# Homo sapiens DAB2 – Disabled homolog 2 [P98082] (entries 1 to 274 of 549)

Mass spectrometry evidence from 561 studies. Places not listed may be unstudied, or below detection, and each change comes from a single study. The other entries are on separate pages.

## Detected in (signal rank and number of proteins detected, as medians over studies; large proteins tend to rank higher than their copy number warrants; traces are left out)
chorionic villus; #62 of 680 (1 study)
chorionic villi; #140 of 1500 (1 study)
MRC-5 cells (Homo sapiens with Simian adenovirus Y25 with Severe acute respiratory syndrome coronavirus 2); #340 of 5900 (1 study)
kidney tubulointerstitium; #380 of 6800 (1 study)
olfactory neuroepithelial cells; #260 of 2900 (1 study)
kidney cortex; #380 of 4600 (2 studies, 290 to 460)
cholangiocytes; #480 of 7500 (1 study)
fibroblasts (Homo sapiens with Murine respirovirus); #480 of 7300 (1 study)
dental pulp stem cells; #370 of 4400 (1 study)
dermal microvascular endothelial cells; #540 of 6500 (1 study)
HFFF2 cells; #560 of 6700 (1 study)
MRC-5 cells; #480 of 4700 (2 studies, 280 to 670)
TIG-3 cells; #580 of 6700 (1 study)
pleura; #570 of 5500 (1 study)
kidney; #450 of 3000 (9 studies, middle half 360 to 520)
1BR3-hTERT cells; #720 of 7400 (1 study)
placental villi; #480 of 3200 (1 study)
LX-2 cells; #740 of 7300 (2 studies, 650 to 840)
placental villi (Homo sapiens with Zika virus); #500 of 3200 (1 study)
A549-ACE2 cells (Homo sapiens with Severe acute respiratory syndrome-related coronavirus); #680 of 5700 (1 study)
HFFF-TERT fibroblasts; #760 of 6900 (2 studies, 690 to 840)
osteoblasts; #780 of 7100 (1 study)
synovial fibroblasts; #590 of 4100 (2 studies, 360 to 830)
HFFF-TERT fibroblasts (Homo sapiens with Vaccinia virus); #780 of 6900 (2 studies, 730 to 840)
SW1710 cells; #480 of 2500 (1 study)
kidney tubules; #670 of 5000 (1 study)
dermal lymphatic endothelial cells; #670 of 4600 (1 study)
hTERT RPE-1 cells; #830 of 7100 (3 studies, 430 to 2100)
fibroblasts; #780 of 5700 (6 studies, 490 to 1400)
renal proximal tubular epithelial cells; #900 of 7500 (1 study)
renal proximal tubular epithelial cells (Homo sapiens with BK polyomavirus); #910 of 7500 (1 study)
HCA2 fibroblasts; #470 of 2000 (1 study)
dermal fibroblasts; #790 of 5300 (10 studies, middle half 610 to 950)
lung microvascular endothelial cells; #740 of 4600 (1 study)
meibomian gland carcinoma cells; #680 of 3800 (1 study)
endothelial cells; #730 of 4300 (1 study)
hepatic stellate cells; #900 of 6400 (1 study)
microglia; #960 of 7200 (1 study)
K029A cells; #920 of 6600 (1 study)
Tig120 fibroblasts; #670 of 3500 (1 study)
AC16 cells (Homo sapiens with Severe acute respiratory syndrome coronavirus 2); #770 of 4400 (1 study)
valve interstitial cells; #1100 of 7600 (1 study)
iPSC-derived macrophages; #820 of 4500 (4 studies, 290 to 1200)
myoblasts (Homo sapiens with Zika virus); #710 of 3300 (1 study)
bone marrow mesenchymal stromal cells; #860 of 4800 (2 studies, 780 to 950)
myoblasts; #740 of 3400 (1 study)
tumor-associated macrophages; #890 of 4700 (2 studies, 680 to 1100)
skeletal muscle myotubes; #780 of 3400 (2 studies, 360 to 1200)
DKFZ-BT66 cells; #1000 of 5700 (1 study)
BJ-5ta cells; #1100 of 6400 (1 study)
mesenchymal stem cells; #970 of 4800 (4 studies, 760 to 1600)
HUVEC; #1100 of 6000 (7 studies, 800 to 2000)
LM3 cells; #1100 of 5300 (1 study)
coronary artery endothelial cells; #910 of 3900 (4 studies, 480 to 1600)
internal thoracic artery endothelial cells; #800 of 3000 (1 study)
skin fibroblasts; #940 of 4100 (9 studies, middle half 600 to 1200)
monocyte-derived macrophages; #960 of 4300 (9 studies, middle half 760 to 1600)
iPSC-derived microglia; #1000 of 4800 (4 studies, 480 to 2500)
platelets; #900 of 3500 (5 studies, 270 to 1400)
mesangial cells; #1300 of 6800 (1 study)
umbilical vein endothelial cells; #1100 of 5400 (5 studies, 760 to 2000)
HFF-1 cells; #1100 of 4700 (4 studies, 800 to 2100)
THP-1 macrophages (Homo sapiens with Vaccinia virus); #1300 of 7200 (1 study)
blood serum; #570 of 1300 (1 study)
head and neck squamous cell carcinoma tumor; #1500 of 9200 (1 study)
BJ fibroblasts; #800 of 2500 (1 study)
kidney endothelial cells; #1500 of 8500 (1 study)
lymph node perfusate; #630 of 1500 (1 study)
lung endothelial cells; #1500 of 8500 (1 study)
synovial membrane; #1400 of 7000 (1 study)
circulating osteoprogenitor cells; #900 of 2900 (1 study)
glomeruli; #1100 of 4000 (2 studies, 1000 to 1100)
aortic endothelial cells; #1300 of 6100 (2 studies, 970 to 1700)
Ewing sarcoma cells; #1500 of 7300 (1 study)
cardiac endothelial cells; #1600 of 8400 (1 study)
cartilage chondrocytes; #960 of 3100 (1 study)
placenta; #690 of 1600 (3 studies, 260 to 880)
liver endothelial cells; #1600 of 8400 (1 study)
articular chondrocytes; #1100 of 4000 (2 studies, 340 to 1900)
osteosarcoma cells; #1500 of 7100 (1 study)
fibroblasts (Homo sapiens with human cytomegalovirus); #1400 of 6600 (1 study)
adipose-derived stem cells; #990 of 3100 (1 study)
SNU-475 cells; #570 of 1000 (1 study)
A-498 cells; #1300 of 5300 (2 studies, 850 to 1800)
trophoblast stem cells; #1300 of 5200 (2 studies, 1100 to 1500)
HFFF-TERT fibroblasts (Homo sapiens with Human betaherpesvirus 5); #1500 of 7000 (2 studies, 1300 to 1800)
blood platelets; #920 of 2600 (4 studies, 520 to 1100)
Hs 578T cells; #1400 of 5600 (2 studies, 1000 to 1700)
brain microvascular endothelial cells; #1300 of 4900 (5 studies, 950 to 1500)
BeWo b30 cells; #1200 of 4000 (1 study)
HFFF-TERT fibroblasts (Homo sapiens with human cytomegalovirus); #1400 of 5800 (1 study)
HFF-1 cells (Homo sapiens with Monkeypox virus); #1000 of 3000 (1 study)
dermal interstitial fluid; #660 of 1300 (1 study)
blood outgrowth endothelial cells; #1700 of 8300 (1 study)
cancer-associated fibroblasts; #1500 of 6700 (2 studies, 560 to 2500)
Caco-2 cells (Homo sapiens with Severe acute respiratory syndrome coronavirus 2); #1300 of 5100 (4 studies, 880 to 2300)
KGN cells; #1200 of 4100 (3 studies, 970 to 2600)
kidney tubular epithelial cells; #1800 of 9200 (1 study)
LPS141 cells; #1600 of 6600 (1 study)
pancreatic tumor; #1700 of 8200 (2 studies, 1600 to 1900)
mitral valve; #1000 of 3000 (1 study)
brain endothelial cells; #1800 of 8500 (1 study)
testicular peritubular cells; #1000 of 2600 (2 studies, 730 to 1300)
SGBS preadipocytes; #1000 of 2600 (1 study)
RPE1 cells; #1400 of 4600 (3 studies, 1100 to 1400)
BT-549 cells; #1600 of 5900 (4 studies, 890 to 3400)
liver sinusoidal endothelial cells; #1700 of 6800 (1 study)
breast; #1600 of 5900 (3 studies, 1500 to 3100)
ARPE-19 cells; #1900 of 8300 (1 study)
NCI-H1650 cells; #1200 of 3300 (1 study)
HMC3 cells; #1900 of 8100 (2 studies, 1600 to 2200)
adrenal gland; #1800 of 6300 (3 studies, 1600 to 2500)
bone marrow mesenchymal stem cells; #1700 of 5500 (2 studies, 1400 to 1900)
Hep3B2.1-7 cells; #1800 of 6600 (1 study)
foreskin fibroblasts; #1200 of 3000 (3 studies, 230 to 1300)
spleen; #1300 of 3200 (1 study)
SK-MEL-28 cells; #2400 of 11000 (1 study)
skin; #1600 of 4700 (5 studies, 1100 to 3500)
DKFZ-BT40 cells; #1700 of 5600 (1 study)
mural thrombus; #950 of 1700 (1 study)
cardiac fibroblasts; #1300 of 3200 (2 studies)
1321N1 cells; #2400 of 11000 (1 study)
trophectoderm stem cells; #1300 of 3000 (1 study)
PNT1A cells; #1700 of 5300 (1 study)
endometrial stromal cells; #840 of 1300 (1 study)
brown adipocytes; #1300 of 3100 (1 study)
bone marrow stromal cells; #1300 of 2800 (2 studies, 950 to 1600)
cardiac microtissue; #1400 of 3300 (1 study)
AC16 cells; #1900 of 6500 (2 studies)
glomerulus; #1000 of 1900 (3 studies, 920 to 1200)
NCH82 cells; #1200 of 2600 (1 study)
anterior lens capsule; #1800 of 5500 (1 study)
aortic valve; #1500 of 3800 (1 study)
iPSC-derived endothelial cells; #2000 of 6700 (1 study)
THP-1 macrophages; #1700 of 4800 (8 studies, middle half 1100 to 2200)
iPSC-derived midbrain progenitor cells; #2000 of 6700 (1 study)
Caco-2 cells; #1800 of 5200 (5 studies, 1100 to 2500)
iPSC-derived astrocytes; #2000 of 6800 (4 studies, 1400 to 3100)
myospheres; #1200 of 2500 (1 study)
IMR-90 cells; #2100 of 7500 (1 study)
HMEC-1 cells; #1400 of 3300 (1 study)
LM2 cells; #2100 of 7400 (1 study)
H226 cells; #1400 of 3100 (1 study)
nasal mucosa; #1600 of 4000 (1 study)
SK-MEL-239 cells; #1700 of 4700 (1 study)
endothelial colony forming cells; #2300 of 8300 (1 study)
HCCLM3 cells; #2000 of 5800 (1 study)
U-87 MG cells; #2300 of 7900 (2 studies, 1300 to 3300)
786-O cells; #1000 of 1600 (1 study)
ECRF24 cells; #1500 of 3300 (1 study)
A549-ACE2 cells (Homo sapiens with Severe acute respiratory syndrome coronavirus 2); #2000 of 6000 (2 studies, 710 to 3400)
podocytes; #1400 of 2700 (2 studies, 1100 to 1600)
kidney organoids; #1600 of 3500 (1 study)
giant cell tumor of bone cells; #2200 of 7000 (1 study)
melanoma; #2300 of 7300 (3 studies, 2000 to 2300)
placenta barrier model; #2200 of 7000 (1 study)
myotubes; #1600 of 3700 (2 studies)
subcutaneous adipose tissue; #1900 of 4800 (2 studies, 1500 to 2200)
bone marrow mesenchymal progenitor cells; #1600 of 3500 (1 study)
HFFF2 cells (Homo sapiens with Human betaherpesvirus 5); #2200 of 6800 (1 study)
THP-1 cells (Homo sapiens with Mycobacterium marinum); #1500 of 3100 (1 study)
H1792 cells; #1500 of 2900 (1 study)
macrophages; #1600 of 3600 (2 studies, 1200 to 2100)
lentoid bodies; #2600 of 8700 (1 study)
WI-38 cells; #1400 of 2500 (1 study)
A549-ACE2 cells; #2100 of 6000 (2 studies, 980 to 3300)
bronchoalveolar lavage fluid; #1200 of 1800 (1 study)
embryoid bodies; #1900 of 4700 (1 study)
teratoma; #1600 of 3400 (1 study)
aortic smooth muscle cells; #2100 of 5300 (1 study)
OECM-1 cells; #2400 of 6700 (1 study)
bone marrow stromal stem cells; #1800 of 3700 (1 study)
sonicate fluid; #1500 of 2700 (1 study)
visceral adipose tissue; #1400 of 2400 (2 studies, 1300 to 1600)
pericytes (Homo sapiens with Severe acute respiratory syndrome coronavirus 2); #2400 of 6500 (1 study)
iPSC-derived retinal pigment epithelium; #2600 of 7600 (1 study)
breast tumor; #2100 of 4900 (3 studies, 2000 to 3200)
midbrain organoids; #2400 of 6300 (1 study)
peripheral blood mononuclear cells; #2400 of 6300 (3 studies, 1800 to 3200)
HFF-1 cells (Homo sapiens with Human betaherpesvirus 5); #2200 of 5100 (1 study)
proximal tubular epithelial cells; #2400 of 6400 (1 study)
lung tumor; #2500 of 6600 (3 studies, 1400 to 2700)
esophagus; #2100 of 4600 (2 studies, 1400 to 2800)
adrenal medulla; #1500 of 2400 (1 study)
astrocytes (Homo sapiens with Human immunodeficiency virus 1 with Severe acute respiratory syndrome coronavirus 2); #2300 of 5600 (1 study)
carotid atherosclerotic plaque; #2000 of 4400 (1 study)
tumor; #2400 of 6200 (1 study)
astrocytes (Homo sapiens with Severe acute respiratory syndrome coronavirus 2); #2300 of 5600 (1 study)
UPMM2 cells; #1700 of 3000 (1 study)
HLE-B3 cells; #2100 of 4600 (1 study)
Merkel cell carcinoma xenograft tumor (Homo sapiens with Mus musculus); #3300 of 11000 (1 study)
OMM2.5 cells; #1800 of 3400 (1 study)
SNU-423 cells; #2600 of 6600 (1 study)
glioblastoma cells; #2700 of 7200 (3 studies, 1500 to 2900)
pericytes (Homo sapiens with Human immunodeficiency virus 1 with Severe acute respiratory syndrome coronavirus 2); #2600 of 6500 (1 study)
infrarenal aorta; #1600 of 2300 (1 study)
T47D cells; #2000 of 3700 (2 studies, 1600 to 2400)
hepatic progenitor cells; #1900 of 3400 (1 study)
heart; #2200 of 4400 (1 study)
HT-1080 cells; #3000 of 8500 (2 studies, 2900 to 3100)
muscle-tendon tissue; #1800 of 3000 (1 study)
AML cells; #2600 of 6000 (1 study)
fibroblastic foci; #1700 of 2700 (1 study)
lung; #2500 of 5800 (5 studies, 1500 to 2800)
Huh7 cells (Homo sapiens with Severe acute respiratory syndrome coronavirus 2); #2600 of 5900 (2 studies, 780 to 4300)
colon; #2200 of 4600 (4 studies, 1000 to 2500)
astrocytes; #2500 of 5600 (1 study)
fibroblasts (Homo sapiens with Human betaherpesvirus 5); #2800 of 6900 (1 study)
SaOS-2 cells; #2500 of 5400 (2 studies)
A1847 cells; #2300 of 4400 (1 study)
cultured adipocytes; #2700 of 6000 (1 study)
Calu-3 cells; #3000 of 7400 (1 study)
ACH-3P cells; #1800 of 2600 (1 study)
blastocyst; #2600 of 5800 (1 study)
ERα-CALUX cells; #2400 of 4700 (1 study)
pancreatic stellate cells; #1800 of 2800 (2 studies, 790 to 2900)
HPNE cells; #2500 of 4900 (1 study)
bile duct; #2400 of 4600 (1 study)
pancreatic stroma; #2600 of 5300 (1 study)
metastatic pancreatic ductal adenocarcinoma tumor; #3000 of 7000 (1 study)
BT-474 cells; #2500 of 4800 (1 study)
urinary bladder; #2500 of 4600 (1 study)
luminal progenitor cells; #2800 of 5800 (1 study)
melanoma tumor; #1900 of 2700 (1 study)
thoracic aorta; #3000 of 6800 (1 study)
SUM159PT cells; #2900 of 6400 (3 studies, 1600 to 3600)
SNU-387 cells; #2900 of 6300 (2 studies, 2600 to 3200)
hepatocyte-like cells; #2100 of 3300 (1 study)
PC-3 cells; #3100 of 7000 (4 studies, 2600 to 4100)
ovary; #2200 of 3600 (2 studies, 1100 to 3400)
KBM-7 cells; #3200 of 7500 (1 study)
U2OS cells; #3100 of 7000 (10 studies, middle half 2300 to 3800)
soleus muscle; #2800 of 5800 (1 study)
colon mucosa; #2500 of 4600 (2 studies)
Huh7 cells; #3200 of 7500 (8 studies, middle half 2100 to 3700)
HepG2 cells; #3000 of 6300 (8 studies, middle half 2000 to 4000)
liver spheroids; #2900 of 5900 (1 study)
MEG-01 cells; #3200 of 7300 (2 studies, 2100 to 4300)
pericytes; #3100 of 6500 (1 study)
liver metastasis; #3200 of 7000 (1 study)
THP-1 cells; #2700 of 4900 (4 studies, 1500 to 3900)
SK-MEL-147 cells; #3500 of 8000 (1 study)
hESC-derived organoids; #3300 of 7200 (1 study)
ovarian tumor; #3300 of 7300 (3 studies, 3100 to 4300)
retinal pigment epithelium; #3300 of 7100 (1 study)
colorectal tumor; #3500 of 8000 (2 studies, 3400 to 3700)
MDA-MB-231 cells; #2900 of 5400 (14 studies, middle half 2600 to 3900)
A549-hACE2 cells; #3200 of 6700 (1 study)
EA.hy926 cells; #3500 of 7900 (2 studies, 3200 to 3800)
liver; #2900 of 5300 (7 studies, 1900 to 3700)
SCC13 cells; #2600 of 4400 (1 study)
3D bone model; #2300 of 3300 (1 study)
A375 cells; #3600 of 8000 (4 studies, 2000 to 4200)
HK-2 cells (Homo sapiens with Severe acute respiratory syndrome coronavirus 2); #2600 of 4300 (1 study)
femoral artery; #2400 of 3600 (1 study)
keratinocytes; #2500 of 3800 (1 study)
451Lu cells; #2600 of 4000 (1 study)
left atrium; #3000 of 5300 (1 study)
Burkitt lymphoma tumor; #2800 of 4900 (1 study)
K562 cells; #3300 of 6500 (10 studies, middle half 2800 to 4000)
Huh7 cells (Homo sapiens with SARS coronavirus); #3300 of 6500 (1 study)
EBC-1 cells; #2900 of 5000 (2 studies, 2000 to 3800)
HUVEC-CS cells; #3200 of 5900 (1 study)
A549 cells; #3600 of 7400 (11 studies, middle half 3200 to 4000)
AGS cells; #3300 of 6400 (2 studies, 2900 to 3800)
A549-hACE2 cells (Homo sapiens with Severe acute respiratory syndrome coronavirus 2); #3400 of 6700 (1 study)
craniopharyngioma; #3000 of 5300 (1 study)
RCC4 cells; #3300 of 6300 (1 study)
SK-HEP-1 cells; #2500 of 3600 (1 study)
U251 cells; #2800 of 4500 (2 studies, 2200 to 3500)
thyroid gland; #2700 of 4000 (1 study)
exocrine pancreas; #3300 of 5800 (2 studies, 2700 to 3900)
transplanted colon organoids; #3000 of 4700 (1 study)
WM239A cells; #3700 of 7200 (1 study)